# Vitis vinifera VIT_03s0038g02230, Subtilisin-like protease SBT1.6

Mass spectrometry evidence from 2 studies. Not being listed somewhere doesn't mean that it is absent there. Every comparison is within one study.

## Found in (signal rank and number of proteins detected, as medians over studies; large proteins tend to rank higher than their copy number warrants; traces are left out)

- leaf petiole (Vitis vinifera with Grapevine red blotch virus): #660 of 4000 (1 study)
- leaf petiole: #700 of 3900 (1 study)
- berry mesocarp: #620 of 1400 (1 study)